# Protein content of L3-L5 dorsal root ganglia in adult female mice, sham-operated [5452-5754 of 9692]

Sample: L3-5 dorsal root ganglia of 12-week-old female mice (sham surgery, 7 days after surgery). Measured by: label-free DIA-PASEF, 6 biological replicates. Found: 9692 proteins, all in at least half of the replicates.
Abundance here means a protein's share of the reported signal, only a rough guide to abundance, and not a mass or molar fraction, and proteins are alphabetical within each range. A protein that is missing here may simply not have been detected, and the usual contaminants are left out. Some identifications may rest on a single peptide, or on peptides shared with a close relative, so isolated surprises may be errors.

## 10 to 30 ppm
* Abcb10
* Abcd2
* Ache
* Acot6
* Ada
* Adarb1
* Adi1
* Adipoq
* Aldh1a7
* Aldh1b1
* Amy1/Amy2a5
* Amz2
* Angel1
* Ankib1
* Ankrd44
* Ankrd49
* Antkmt
* Apbb1
* Arf2
* Arhgap5
* Asah2
* Atg13
* Atp13a2
* Bbs2
* Bbs7
* Bcan
* Bcar3
* Bcl7a/Bcl7b/Bcl7c
* Bltp2
* C1galt1
* C1qtnf5
* C2cd5
* C2cd6
* Cacna2d3
* Cant1
* Casp1
* Casp8
* Ccdc50
* Cdc73
* Cdk6
* Celf4
* Cep128
* Cerk
* Chchd1
* Chchd4
* Chrnb2
* Cit
* Clcn4
* Clec3b
* Cmc2
* Cnot10
* Cnot11
* Cnot2
* Cnot4
* Cobl
* Col16a1
* Commd4
* Coprs
* Coq4
* Cox7c
* Cpeb4
* Cpn2
* Cstf2/Cstf2t
* Cutc
* Cxadr
* Cyp2j5/Cyp2j6
* Cyth3
* Dap
* Ddhd2
* Def6
* Derl1
* Dhfr
* Dhrs13
* Dhx8
* Dis3
* Disp3
* Dnajc24
* Dnmt1
* Dolpp1
* Dusp22
* Dyrk1a/Dyrk1b
* Edc3
* Egfl8
* Ei24
* Elane
* Emc6
* Eml3
* Enox1/Enox2
* Exoc6
* Exosc8
* Fadd
* Fam136a
* Fam50a
* Fbp2
* Fbxl2
* Fbxo11
* Fcn1
* Focad
* Fv1
* Galnt13
* Ganc
* Gatad2a
* Gdpgp1
* Gfod1
* Gfra3
* Ggcx
* Gkap1
* Golph3l
* Gpsm2
* Gtf2b
* Gtf3c2
* Haghl
* Hpf1
* Icmt
* Ifi35
* Igfbp6
* Il31ra
* Insc
* IntS13
* Isl2
* Ism1
* Jam2
* Jmy
* Kalrn/Trio
* Kcna6
* Keap1
* Knl1
* Ldaf1
* Ldb1
* Leprotl1
* Lipe
* Lrba
* Lsm1
* Lsm14b
* Lyar
* Map3k15/Map3k5
* Mapk8
* Mapkapk2
* Mark4
* Marveld1
* Mbd3
* Mbnl2
* Mettl13
* Mief1
* Mix23
* Mlycd
* Mmd2
* Mpped1/Mpped2
* Mrpl20
* Mrpl3
* Mrpl32
* Mrps24
* Mthfd2
* Mthfsd
* Mto1
* Mtrr
* Mtss2
* Mtus1
* Mxra7
* Myl3
* Myo10
* Myorg
* Ncbp3
* Ndc1
* Nemp1
* Nfix
* Nfya
* Nip7
* Nlgn1/Nlgn2
* Nop2
* Nr2c2
* Nr3c1
* Nrp2
* Nsd3
* Nsg1
* Nt5m
* Nudt10/Nudt11
* Nudt19
* Nup43
* Oasl2
* Opa3
* Ormdl3
* Osbpl5/Osbpl8
* Parp12
* Parp9
* Pecam1
* Phactr1
* Phldb2
* Pi4kb
* Pih1d1
* Pikfyve
* Pja2
* Pkd2
* Plpp6
* Plscr1
* Plxnb3
* Pno1
* Podn
* Pomk
* Pomt2
* Ppp1r1a
* Ppp2r5a
* Ppp4r3a
* Prkx
* Prr14
* Prss28/Prss48/Tpsb2
* Psd3
* Ptpn9
* Ptprs
* Pxdn
* Rab3b/Rab3c
* Rac3
* Rasa4
* Rassf2
* Rbm4/Rbm4b
* Rbms2
* Rcan1
* Rcsd1
* Rdh5
* Reep3
* Renbp
* Retreg1
* Rfc1
* Rhbdd2
* Rictor
* Rims3
* Rnf146
* Rnf25
* Rpf2
* Rprd1a
* Rrp12
* Scara3
* Scn1b
* Sec14l4
* Selenop
* Selenos
* Serinc3
* Serpinb8
* Setdb1
* Sin3a
* Slc12a6
* Slc25a19
* Slc27a3
* Slc2a6
* Slc30a7
* Slc35a1
* Slc49a4
* Slc5a3
* Slc6a13
* Smarcal1
* Smndc1
* Srbd1
* Srebf2
* St18
* Strip1
* Stx1a
* Sumf1
* Surf6
* Syngr2
* Taok2
* Tapbpl
* Tbc1d24
* Tbc1d4
* Tcn2
* Tgfb1i1
* Tgtp1/Tgtp2
* Thbs4
* Thsd7a
* Timm17b
* Timm22
* Tk2
* Tmem100
* Tmem119
* Tmsb10
* Tomm40l
* Tpgs1
* Trim24
* Trmt1l
* Tsc1
* Tsr1
* Ttc4
* Ttc9c
* Ube2q1
* Ube3b
* Ubp1
* Ugcg
* Unc93b1
* Upp1
* Urm1
* Vgf
* Vma21
* Vnn1
* Vps72
* Wdr24
* Wdr45
* Xpo4
* Yipf5
* Yipf6
* Zbtb20
* Zc3h18
* Zdhhc13
* Zer1
* Znf330